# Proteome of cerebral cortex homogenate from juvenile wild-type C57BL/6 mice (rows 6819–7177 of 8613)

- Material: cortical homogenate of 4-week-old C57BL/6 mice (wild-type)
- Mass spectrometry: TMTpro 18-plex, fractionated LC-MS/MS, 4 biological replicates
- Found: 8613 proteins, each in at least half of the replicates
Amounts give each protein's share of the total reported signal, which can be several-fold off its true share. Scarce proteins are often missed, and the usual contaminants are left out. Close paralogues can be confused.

6819. Sugct, Succinyl-CoA:glutarate CoA-transferase — 12 ppm
6820. Kpna2, Importin subunit alpha-1 — 12 ppm
6821. H1-2, Histone H1.2 — 12 ppm
6822. Sema6d, Semaphorin-6D — 12 ppm
6823. Ddx27, Probable ATP-dependent RNA helicase DDX27 — 12 ppm
6824. Kcna3, Potassium voltage-gated channel subfamily A member 3 — 12 ppm
6825. Xxylt1, Xyloside xylosyltransferase 1 — 12 ppm
6826. Kctd2, BTB/POZ domain-containing protein KCTD2 — 12 ppm
6827. Cacng4, Voltage-dependent calcium channel gamma-4 subunit — 12 ppm
6828. Nol8, Nucleolar protein 8 — 12 ppm
6829. Celf5, CUGBP, Elav-like family member 5 — 12 ppm
6830. Fgd6, FYVE, RhoGEF and PH domain-containing protein 6 — 12 ppm
6831. Dvl2, Segment polarity protein dishevelled homolog DVL-2 — 12 ppm
6832. Igtp, Immunity-related GTPase family M protein 3 — 12 ppm
6833. Pcnt, Pericentrin — 12 ppm
6834. Dnaaf10, Dynein axonemal assembly factor 10 — 12 ppm
6835. Fam89b, Leucine repeat adapter protein 25 — 12 ppm
6836. Tssc4, U5 small nuclear ribonucleoprotein TSSC4 — 12 ppm
6837. Gbp3, Guanylate-binding protein 3 — 12 ppm
6838. Btbd1, BTB/POZ domain-containing protein 1 — 12 ppm
6839. Inpp5d, Phosphatidylinositol 3,4,5-trisphosphate 5-phosphatase 1 — 12 ppm
6840. Plpp4, Phospholipid phosphatase 4 — 12 ppm
6841. Ppp1r14a, Protein phosphatase 1 regulatory subunit 14A — 12 ppm
6842. Lipt2, Octanoyl-[acyl-carrier-protein]:protein N-octanoyltransferase LIPT2, mitochondrial — 12 ppm
6843. Ube2b, Ubiquitin-conjugating enzyme E2 B — 12 ppm
6844. Pkn2, Serine/threonine-protein kinase N2 — 12 ppm
6845. Slc16a3, Monocarboxylate transporter 4 — 12 ppm
6846. Wdr73, Integrator complex assembly factor WDR73 — 12 ppm
6847. Galt, Galactose-1-phosphate uridylyltransferase — 12 ppm
6848. Chml, Rab proteins geranylgeranyltransferase component A 2 — 12 ppm
6849. Pank3, Pantothenate kinase 3 — 12 ppm, found in 2 of 4
6850. Brpf1, Peregrin — 12 ppm
6851. P4htm, Transmembrane prolyl 4-hydroxylase — 12 ppm
6852. Pbx1/Pbx2, Pre-B-cell leukemia transcription factor 1 — 12 ppm
6853. Ints11, Integrator complex subunit 11 — 12 ppm
6854. Gon7, EKC/KEOPS complex subunit GON7 — 12 ppm
6855. Samd12, Sterile alpha motif domain-containing protein 12 — 12 ppm
6856. Notch2, Neurogenic locus notch homolog protein 2 — 12 ppm
6857. Slc30a10, Calcium/manganese antiporter SLC30A10 — 12 ppm
6858. Tlcd1, TLC domain-containing protein 1 — 12 ppm
6859. Tmem47, Transmembrane protein 47 — 12 ppm
6860. Lpar1, Lysophosphatidic acid receptor 1 — 12 ppm
6861. Fbxo38, F-box only protein 38 — 12 ppm
6862. Slc7a6, Y+L amino acid transporter 2 — 12 ppm
6863. Cuedc1, CUE domain-containing protein 1 — 12 ppm
6864. Tspyl1, Testis-specific Y-encoded-like protein 1 — 12 ppm
6865. Pkib, cAMP-dependent protein kinase inhibitor beta — 12 ppm
6866. Serhl, Serine hydrolase-like protein — 12 ppm
6867. Kri1, Protein KRI1 homolog — 12 ppm
6868. Adgra1, Adhesion G protein-coupled receptor A1 — 12 ppm
6869. Trmt11, tRNA (guanine(10)-N(2))-methyltransferase TRMT11 — 12 ppm
6870. Qsox2, Sulfhydryl oxidase 2 — 12 ppm
6871. Bex2/Bex1, Protein BEX2 — 12 ppm
6872. Stat2, Signal transducer and activator of transcription 2 — 12 ppm
6873. Plcg2, 1-phosphatidylinositol 4,5-bisphosphate phosphodiesterase gamma-2 — 12 ppm
6874. Tmem9, Proton-transporting V-type ATPase complex assembly regulator TMEM9 — 12 ppm
6875. Dnajc15, DnaJ homolog subfamily C member 15 — 12 ppm
6876. Cxcl14, C-X-C motif chemokine 14 — 12 ppm
6877. Frg1, Protein FRG1 — 12 ppm
6878. Tcn2, Transcobalamin-2 — 12 ppm
6879. Apbb2, Amyloid beta precursor protein binding family B member 2 — 12 ppm
6880. Kctd12b, Potassium channel tetramerisation domain containing 12b — 12 ppm
6881. Mcoln1, Mucolipin-1 — 12 ppm
6882. Copz2, Coatomer subunit zeta-2 — 12 ppm
6883. Bmpr1a, Bone morphogenetic protein receptor type-1A — 12 ppm
6884. Tubb1, Tubulin beta-1 chain — 12 ppm
6885. Chdh, Choline dehydrogenase, mitochondrial — 12 ppm
6886. Mettl15, 12S rRNA N(4)-cytidine methyltransferase METTL15 — 12 ppm
6887. Wsb2, WD repeat and SOCS box-containing protein 2 — 12 ppm
6888. Pdp2, [Pyruvate dehydrogenase [acetyl-transferring]]-phosphatase 2, mitochondrial — 12 ppm
6889. Lsm5, U6 snRNA-associated Sm-like protein LSm5 — 12 ppm
6890. Romo1, Reactive oxygen species modulator 1 — 12 ppm
6891. Zc3hc1, Zinc finger C3HC-type protein 1 — 12 ppm
6892. Gfod2, Glucose-fructose oxidoreductase domain-containing protein 2 — 12 ppm
6893. Shc2, SHC-transforming protein 2 — 12 ppm
6894. Chd6, Chromodomain-helicase-DNA-binding protein 6 — 12 ppm
6895. Sdk1, Protein sidekick-1 — 12 ppm
6896. Rpia, Ribose-5-phosphate isomerase — 12 ppm
6897. Dph6, Diphthine--ammonia ligase — 12 ppm
6898. Igsf11, Immunoglobulin superfamily member 11 — 12 ppm
6899. Aqp1, Aquaporin-1 — 12 ppm
6900. Ssr4, Translocon-associated protein subunit delta — 12 ppm
6901. Chpf, Chondroitin sulfate synthase 2 — 12 ppm
6902. Arl6ip4, ADP-ribosylation factor-like protein 6-interacting protein 4 — 12 ppm
6903. Pcdha12, Protocadherin alpha 12 — 12 ppm
6904. Secisbp2l, Selenocysteine insertion sequence-binding protein 2-like — 12 ppm
6905. Slc29a2, Equilibrative nucleoside transporter 2 — 12 ppm
6906. Col25a1, Collagen alpha-1(XXV) chain — 12 ppm
6907. Cwc27, Spliceosome-associated protein CWC27 homolog — 12 ppm
6908. Derl1, Derlin-1 — 12 ppm
6909. Ggact, Gamma-glutamylaminecyclotransferase — 12 ppm
6910. Pak4, Serine/threonine-protein kinase PAK 4 — 12 ppm
6911. Arhgap27, Rho GTPase-activating protein 27 — 12 ppm
6912. Def8, Differentially expressed in FDCP 8 — 12 ppm
6913. Rnf7, RING-box protein 2 — 12 ppm
6914. Tsc22d3, TSC22 domain family protein 3 — 12 ppm
6915. Serpinf1, Pigment epithelium-derived factor — 12 ppm
6916. Extl1, Exostosin-like 1 — 12 ppm
6917. Rapgef6, Rap guanine nucleotide exchange factor (GEF) 6 — 12 ppm
6918. Bet1l, BET1-like protein — 12 ppm
6919. Nmnat1, Nicotinamide/nicotinic acid mononucleotide adenylyltransferase 1 — 12 ppm
6920. Trpc4ap, Short transient receptor potential channel 4-associated protein — 12 ppm
6921. Mpv17, Mitochondrial inner membrane protein Mpv17 — 12 ppm
6922. Mettl9, Protein-L-histidine N-pros-methyltransferase — 12 ppm
6923. Neu1, Sialidase-1 — 12 ppm
6924. Lipe, Hormone-sensitive lipase — 12 ppm
6925. Brix1, Ribosome biogenesis protein BRX1 homolog — 12 ppm
6926. Fads3, Fatty acid desaturase 3 — 12 ppm
6927. Npy1r, Neuropeptide Y receptor type 1 — 12 ppm
6928. Nell1, Protein kinase C-binding protein NELL1 — 12 ppm, found in 2 of 4
6929. Nipa1, Magnesium transporter NIPA1 — 12 ppm
6930. G6pc3, Glucose-6-phosphatase 3 — 12 ppm
6931. Ier3ip1, Immediate early response 3-interacting protein 1 — 12 ppm
6932. 6820408C15Rik, RIKEN cDNA 6820408C15 gene — 12 ppm
6933. Rhobtb2, Rho-related BTB domain-containing protein 2 — 12 ppm
6934. Unkl, Putative E3 ubiquitin-protein ligase UNKL — 12 ppm
6935. Zgpat, Zinc finger CCCH-type with G patch domain-containing protein — 12 ppm
6936. Tnrc18, Trinucleotide repeat-containing gene 18 protein — 12 ppm
6937. Plat, Tissue-type plasminogen activator — 12 ppm
6938. Mdm1, Nuclear protein MDM1 — 12 ppm
6939. Gas2, Growth arrest-specific protein 2 — 12 ppm
6940. Bbln, Bublin coiled-coil protein — 12 ppm
6941. Mtfmt, Methionyl-tRNA formyltransferase, mitochondrial — 12 ppm
6942. Dusp23, Dual specificity protein phosphatase 23 — 12 ppm
6943. Sowahb, Ankyrin repeat domain-containing protein SOWAHB — 12 ppm
6944. Rnf181, E3 ubiquitin-protein ligase RNF181 — 12 ppm
6945. Zdbf2, DBF4-type zinc finger-containing protein 2 homolog — 12 ppm, found in 2 of 4
6946. Fyco1, FYVE and coiled-coil domain-containing protein 1 — 12 ppm
6947. Cep76, Centrosomal protein of 76 kDa — 12 ppm
6948. Mad2l1, Mitotic spindle assembly checkpoint protein MAD2A — 12 ppm
6949. Ctbs, Di-N-acetylchitobiase — 12 ppm
6950. Zfand6, AN1-type zinc finger protein 6 — 12 ppm
6951. Trp53i11, Tumor protein p53-inducible protein 11 — 12 ppm
6952. Acvr1c, Activin receptor type-1C — 12 ppm
6953. Ugcg, Ceramide glucosyltransferase — 12 ppm
6954. Oxld1, Oxidoreductase-like domain-containing protein 1 — 12 ppm
6955. Ptov1, Prostate tumor-overexpressed gene 1 protein homolog — 12 ppm
6956. Zdhhc18, Palmitoyltransferase ZDHHC18 — 12 ppm
6957. Crh, Corticoliberin — 12 ppm
6958. Gid4, Glucose-induced degradation protein 4 homolog — 12 ppm
6959. Stradb, STE20-related kinase adapter protein beta — 12 ppm
6960. Morc2a, ATPase MORC2A — 12 ppm
6961. 4933427D14Rik, RIKEN cDNA 4933427D14 gene — 11 ppm
6962. Med12, Mediator of RNA polymerase II transcription subunit 12 — 11 ppm
6963. Bbs4, BBSome complex member BBS4 — 11 ppm
6964. Usp53, Ubiquitin carboxyl-terminal hydrolase 53 — 11 ppm
6965. Ddx56, Probable ATP-dependent RNA helicase DDX56 — 11 ppm
6966. Taf6l, TAF6-like RNA polymerase II p300/CBP-associated factor-associated factor 65 kDa subunit 6L — 11 ppm
6967. Gle1, mRNA export factor GLE1 — 11 ppm
6968. Chst2, Carbohydrate sulfotransferase 2 — 11 ppm
6969. Cd180, CD180 antigen — 11 ppm
6970. Casp7, Caspase-7 — 11 ppm
6971. Zfyve28, Lateral signaling target protein 2 homolog — 11 ppm
6972. Rcbtb2, RCC1 and BTB domain-containing protein 2 — 11 ppm
6973. Pou3f1, POU domain, class 3, transcription factor 1 — 11 ppm
6974. Rc3h2, Roquin-2 — 11 ppm
6975. Spen, Msx2-interacting protein — 11 ppm
6976. Srebf2, Sterol regulatory element-binding protein 2 — 11 ppm
6977. Lmbrd1, Lysosomal cobalamin transport escort protein LMBD1 — 11 ppm
6978. Col19a1, Collagen alpha-1(XIX) chain — 11 ppm
6979. Zcchc8, Zinc finger CCHC domain-containing protein 8 — 11 ppm
6980. Tia1, Cytotoxic granule-associated RNA binding protein 1 — 11 ppm
6981. Dusp19, Dual specificity protein phosphatase 19 — 11 ppm
6982. Slc36a1, Proton-coupled amino acid transporter 1 — 11 ppm
6983. Dcp2, m7GpppN-mRNA hydrolase — 11 ppm
6984. Svbp, Small vasohibin-binding protein — 11 ppm
6985. Rnf10, E3 ubiquitin-protein ligase RNF10 — 11 ppm
6986. Epha3, Ephrin type-A receptor 3 — 11 ppm
6987. Aldh1a7, Aldehyde dehydrogenase, cytosolic 1 — 11 ppm
6988. Cfap300, Cilia- and flagella-associated protein 300 — 11 ppm
6989. Tbc1d32, Protein broad-minded — 11 ppm
6990. Rab11fip1, Rab11 family-interacting protein 1 — 11 ppm, found in 2 of 4
6991. Ndfip2, NEDD4 family-interacting protein 2 — 11 ppm
6992. Cbx8, Chromobox protein homolog 8 — 11 ppm
6993. Brd1, Bromodomain-containing protein 1 — 11 ppm
6994. Tsc22d2, TSC22 domain family protein 2 — 11 ppm
6995. Ube2d1, Ubiquitin-conjugating enzyme E2 D1 — 11 ppm
6996. Glrb, Glycine receptor subunit beta — 11 ppm
6997. Cwc15, Spliceosome-associated protein CWC15 homolog — 11 ppm
6998. Isy1, Pre-mRNA-splicing factor ISY1 homolog — 11 ppm
6999. Fut9, 4-galactosyl-N-acetylglucosaminide 3-alpha-L-fucosyltransferase 9 — 11 ppm
7000. Nop14, Nucleolar protein 14 — 11 ppm
7001. Smarca1, SWI/SNF-related matrix-associated actin-dependent regulator of chromatin subfamily A member 1 — 11 ppm
7002. Mpp7, MAGUK p55 subfamily member 7 — 11 ppm
7003. Apob, Apolipoprotein B-100 — 11 ppm
7004. Traf7, E3 ubiquitin-protein ligase TRAF7 — 11 ppm
7005. H2-Q10, H-2 class I histocompatibility antigen, Q10 alpha chain — 11 ppm
7006. Chrnb2, Neuronal acetylcholine receptor subunit beta-2 — 11 ppm
7007. Scn3a, Sodium channel protein type 3 subunit alpha — 11 ppm
7008. Frmpd1, FERM and PDZ domain-containing protein 1 — 11 ppm
7009. Tmem51, Transmembrane protein 51 — 11 ppm
7010. Adipor1, Adiponectin receptor protein 1 — 11 ppm
7011. Pno1, RNA-binding protein PNO1 — 11 ppm
7012. Eny2, Transcription and mRNA export factor ENY2 — 11 ppm
7013. Fam193a, Protein FAM193A — 11 ppm
7014. Eral1, GTPase Era, mitochondrial — 11 ppm
7015. Lcat, Phosphatidylcholine-sterol acyltransferase — 11 ppm
7016. Ccdc167, Coiled-coil domain-containing protein 167 — 11 ppm
7017. Neurl1, E3 ubiquitin-protein ligase NEURL1 — 11 ppm
7018. Sdf2, Stromal cell-derived factor 2 — 11 ppm
7019. Rhbdd2, Rhomboid domain-containing protein 2 — 11 ppm
7020. Syf2, Pre-mRNA-splicing factor SYF2 — 11 ppm
7021. Zscan18, Zinc finger and SCAN domain containing 18 — 11 ppm
7022. Nvl, Nuclear valosin-containing protein-like — 11 ppm
7023. Cables2, CDK5 and ABL1 enzyme substrate 2 — 11 ppm
7024. Spata1, Spermatogenesis-associated protein 1 — 11 ppm
7025. Nxph1/Nxph2, Neurexophilin-1 — 11 ppm
7026. Cdh19, Cadherin 19, type 2 — 11 ppm
7027. Zeb1, Zinc finger E-box-binding homeobox 1 — 11 ppm
7028. Ankrd54, Ankyrin repeat domain-containing protein 54 — 11 ppm
7029. Abcd4, Lysosomal cobalamin transporter ABCD4 — 11 ppm
7030. Tesk1, Dual specificity testis-specific protein kinase 1 — 11 ppm
7031. Rpgrip1l, Protein fantom — 11 ppm
7032. Gga2, ADP-ribosylation factor-binding protein GGA2 — 11 ppm
7033. Lyrm7, Complex III assembly factor LYRM7 — 11 ppm
7034. Dhx8, ATP-dependent RNA helicase DHX8 — 11 ppm
7035. Rab27a, Ras-related protein Rab-27A — 11 ppm
7036. Elovl4, Very long chain fatty acid elongase 4 — 11 ppm
7037. Echdc2, Enoyl-CoA hydratase domain-containing protein 2, mitochondrial — 11 ppm
7038. Cbln4, Cerebellin-4 — 11 ppm
7039. Nsrp1, Nuclear speckle splicing regulatory protein 1 — 11 ppm
7040. Spcs3, Signal peptidase complex subunit 3 — 11 ppm
7041. Sil1, Nucleotide exchange factor SIL1 — 11 ppm
7042. Gse1, Genetic suppressor element 1 — 11 ppm
7043. Rtn2, Reticulon-2 — 11 ppm
7044. Lgi4, Leucine-rich repeat LGI family member 4 — 11 ppm
7045. Pde11a, Dual 3',5'-cyclic-AMP and -GMP phosphodiesterase 11A — 11 ppm
7046. Ttc13, Tetratricopeptide repeat domain 13 — 11 ppm
7047. Cacna1h, Voltage-dependent T-type calcium channel subunit alpha-1H — 11 ppm
7048. Cblb, E3 ubiquitin-protein ligase CBL-B — 11 ppm
7049. Ddx28, Probable ATP-dependent RNA helicase DDX28 — 11 ppm
7050. Ric1, Guanine nucleotide exchange factor subunit RIC1 — 11 ppm
7051. Pcdhgb5, Protocadherin gamma B5 — 11 ppm
7052. Bod1, Biorientation of chromosomes in cell division protein 1 — 11 ppm
7053. Muc5b, Mucin-2 — 11 ppm
7054. Ighm, Immunoglobulin heavy constant mu — 11 ppm
7055. Samtor, S-adenosylmethionine sensor upstream of mTORC1 — 11 ppm
7056. Rasd2, GTP-binding protein Rhes — 11 ppm
7057. Slc38a7, Sodium-coupled neutral amino acid transporter 7 — 11 ppm
7058. Naa12, N-terminal amino-acid N(alpha)-acetyltransferase NatA — 11 ppm
7059. Smad3, Mothers against decapentaplegic homolog 3 — 11 ppm
7060. Syt10, Synaptotagmin-10 — 11 ppm
7061. 1110059G10Rik, Uncharacterized protein KIAA1143 homolog — 11 ppm
7062. Asb3, Ankyrin repeat and SOCS box protein 3 — 11 ppm
7063. Tmem200a, Transmembrane protein 200A — 11 ppm
7064. Ints2, Integrator complex subunit 2 — 11 ppm
7065. Ppcdc, Phosphopantothenoylcysteine decarboxylase — 11 ppm
7066. Aven, Cell death regulator Aven — 11 ppm
7067. Map3k11, Mitogen-activated protein kinase kinase kinase 11 — 11 ppm
7068. Tmem14c, Transmembrane protein 14C — 11 ppm
7069. Lgals8, Galectin-8 — 11 ppm
7070. Xk, Endoplasmic reticulum membrane adapter protein XK — 11 ppm
7071. Ppan, Suppressor of SWI4 1 homolog — 11 ppm
7072. Ctsc, Dipeptidyl peptidase 1 — 10 ppm
7073. Fbxo4, F-box only protein 4 — 10 ppm
7074. Cmtm4, CKLF-like MARVEL transmembrane domain-containing protein 4 — 10 ppm
7075. Irs1, Insulin receptor substrate 1 — 10 ppm
7076. Cdk20, Cyclin-dependent kinase 20 — 10 ppm
7077. Ercc1, DNA excision repair protein ERCC-1 — 10 ppm, found in 2 of 4
7078. Lonrf2, LON peptidase N-terminal domain and ring finger 2 — 10 ppm
7079. Gorasp1, Golgi reassembly-stacking protein 1 — 10 ppm
7080. Sspn, Sarcospan — 10 ppm
7081. Ube2w, Ubiquitin-conjugating enzyme E2 W — 10 ppm
7082. Ecd, Protein ecdysoneless homolog — 10 ppm
7083. Rnf150, RING finger protein 150 — 10 ppm
7084. Apbb1ip, Amyloid beta A4 precursor protein-binding family B member 1-interacting protein — 10 ppm
7085. Hpgds, Hematopoietic prostaglandin D synthase — 10 ppm
7086. Fcgr1, High affinity immunoglobulin gamma Fc receptor I — 10 ppm
7087. Daxx, Death domain-associated protein 6 — 10 ppm
7088. Scoc, Short coiled-coil protein — 10 ppm
7089. Paip2b, Polyadenylate-binding protein-interacting protein 2B — 10 ppm
7090. Gpx7, Glutathione peroxidase 7 — 10 ppm
7091. Cers6, Ceramide synthase 6 — 10 ppm
7092. Atn1, Atrophin-1 — 10 ppm, found in 2 of 4
7093. Tmem271rt, Transmembrane 217, retrotransposed — 10 ppm
7094. Gabrg3, Gamma-aminobutyric acid receptor subunit gamma-3 — 10 ppm
7095. Tspan15, Tetraspanin-15 — 10 ppm
7096. Dcn, Decorin — 10 ppm
7097. Ints12, Integrator complex subunit 12 — 10 ppm
7098. Actmap, Actin maturation protease — 10 ppm
7099. Mdk, Midkine — 10 ppm
7100. Srbd1, S1 RNA-binding domain-containing protein 1 — 10 ppm
7101. Snx11, Sorting nexin-11 — 10 ppm
7102. Polr3d, DNA-directed RNA polymerase III subunit RPC4 — 10 ppm
7103. Ndufaf6, NADH dehydrogenase (ubiquinone) complex I, assembly factor 6 — 10 ppm
7104. Klhl20, Kelch-like protein 20 — 10 ppm
7105. Abtb2, Ankyrin repeat and BTB/POZ domain-containing protein 2 — 10 ppm
7106. Sesn3, Sestrin-3 — 10 ppm
7107. Taf6, Transcription initiation factor TFIID subunit 6 — 10 ppm
7108. Rfx3, Transcription factor RFX3 — 10 ppm
7109. Gnpnat1, Glucosamine 6-phosphate N-acetyltransferase — 10 ppm
7110. Rrp15, RRP15-like protein — 10 ppm
7111. Sema6b, Semaphorin-6B — 10 ppm
7112. Plscr3, Phospholipid scramblase 3 — 10 ppm
7113. Gabpa, GA-binding protein alpha chain — 10 ppm
7114. Nxph3, Neurexophilin-3 — 10 ppm
7115. Rab36, Ras-related protein Rab-36 — 10 ppm
7116. Txnrd3, Thioredoxin reductase 3 — 10 ppm
7117. Ambra1, Activating molecule in BECN1-regulated autophagy protein 1 — 10 ppm
7118. Cep128, Centrosomal protein of 128 kDa — 10 ppm
7119. Creg1, Protein CREG1 — 10 ppm
7120. Mrpl34, Large ribosomal subunit protein bL34m — 10 ppm
7121. Ndor1, NADPH-dependent diflavin oxidoreductase 1 — 10 ppm
7122. Ca7, Carbonic anhydrase 7 — 10 ppm
7123. Ggh, Gamma-glutamyl hydrolase — 10 ppm
7124. Borcs7, BLOC-1-related complex subunit 7 — 10 ppm
7125. Btbd2, BTB domain containing 2 — 10 ppm, found in 2 of 4
7126. Mmtag2, Multiple myeloma tumor-associated protein 2 homolog — 10 ppm
7127. Parm1, Prostate androgen-regulated mucin-like protein 1 homolog — 10 ppm
7128. Mospd1, Motile sperm domain-containing protein 1 — 10 ppm
7129. Tbc1d30, TBC1 domain family member 30 — 10 ppm
7130. Igbp1b, Immunoglobulin-binding protein 1b — 10 ppm
7131. Crybg3, Beta/gamma crystallin domain-containing protein 3 — 10 ppm
7132. Neu4, Sialidase-4 — 10 ppm
7133. Shmt1, Serine hydroxymethyltransferase, cytosolic — 10 ppm
7134. Usf2, Upstream stimulatory factor 2 — 10 ppm
7135. Lrp6, Low-density lipoprotein receptor-related protein 6 — 10 ppm
7136. Smim39, Small integral membrane protein 39 — 10 ppm
7137. Aatf, Protein AATF — 10 ppm
7138. Ift56, Intraflagellar transport protein 56 — 10 ppm
7139. Kcnj12, ATP-sensitive inward rectifier potassium channel 12 — 10 ppm
7140. Tfe3, Transcription factor E3 — 10 ppm
7141. Dbndd1, Dysbindin domain-containing protein 1 — 10 ppm
7142. Dalrd3, DALR anticodon-binding domain-containing protein 3 — 10 ppm
7143. Glipr2, Golgi-associated plant pathogenesis-related protein 1 — 10 ppm
7144. Heatr6, HEAT repeat-containing protein 6 — 10 ppm
7145. Lrrc4, Leucine-rich repeat-containing protein 4 — 10 ppm
7146. Rhou, Rho-related GTP-binding protein RhoU — 10 ppm
7147. Cfap410, Cilia- and flagella-associated protein 410 — 10 ppm
7148. Slco3a1, Solute carrier organic anion transporter family member 3A1 — 9.9 ppm
7149. Tafa5, Chemokine-like protein TAFA-5 — 9.9 ppm
7150. Ly6c1/Ly6c2, Lymphocyte antigen 6C1 — 9.9 ppm
7151. Kcnh5, Voltage-gated delayed rectifier potassium channel KCNH5 — 9.9 ppm
7152. Dyrk2, Dual specificity tyrosine-phosphorylation-regulated kinase 2 — 9.9 ppm
7153. H2-K1, H-2 class I histocompatibility antigen, K-B alpha chain — 9.9 ppm
7154. Sycp1, Synaptonemal complex protein 1 — 9.9 ppm, found in 2 of 4
7155. Vamp4, Vesicle-associated membrane protein 4 — 9.9 ppm
7156. Hmox1, Heme oxygenase 1 — 9.9 ppm
7157. Utp3, Something about silencing protein 10 — 9.9 ppm
7158. Exosc5, Exosome complex component RRP46 — 9.9 ppm
7159. Nrsn1, Neurensin-1 — 9.9 ppm
7160. Drap1, Dr1-associated corepressor — 9.9 ppm
7161. Fmn1, Formin-1 — 9.9 ppm
7162. Kcnc4, Voltage-gated potassium channel KCNC4 — 9.9 ppm
7163. Tspan5, Tetraspanin-5 — 9.8 ppm
7164. Desi1, Desumoylating isopeptidase 1 — 9.8 ppm
7165. Pan2, PAN2-PAN3 deadenylation complex catalytic subunit Pan2 — 9.8 ppm
7166. Kdelr1/Kdelr2, ER lumen protein-retaining receptor 1 — 9.8 ppm
7167. Hrh3, Histamine H3 receptor — 9.8 ppm
7168. Lrrc1, Leucine-rich repeat-containing protein 1 — 9.8 ppm
7169. Ssh3, Protein phosphatase Slingshot homolog 3 — 9.8 ppm
7170. Aagab, Alpha- and gamma-adaptin-binding protein p34 — 9.8 ppm
7171. Zfpm1, Zinc finger protein ZFPM1 — 9.8 ppm
7172. Slc25a32, Solute carrier family 25 member 32 — 9.8 ppm
7173. Lrrc58, Leucine-rich repeat-containing protein 58 — 9.8 ppm
7174. Junb, Transcription factor JunB — 9.8 ppm
7175. Nos3, Nitric oxide synthase 3 — 9.7 ppm
7176. Pdlim4, PDZ and LIM domain protein 4 — 9.7 ppm
7177. Pnma2, Paraneoplastic antigen Ma2 homolog — 9.7 ppm